XP_020942626.1 – hemoglobin subunit alpha-like in Sus scrofa

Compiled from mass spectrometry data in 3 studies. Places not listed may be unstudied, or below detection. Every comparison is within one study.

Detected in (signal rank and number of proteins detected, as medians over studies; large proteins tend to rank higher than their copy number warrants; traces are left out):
maxillary alveolar bone | no. 3 of 430 (1 study)
mandibular alveolar bone | no. 3 of 400 (1 study)
heart | no. 8 of 1300 (2 studies, 5 to 11)
skeletal muscle | no. 18 of 1800 (2 studies, 11 to 25)
skeletal muscle (upper arm) | no. 19 of 1600 (1 study)
skeletal muscle (thigh) | no. 21 of 1700 (1 study)
triceps brachii muscle | no. 20 of 950 (1 study)
biceps femoris muscle | no. 47 of 910 (1 study)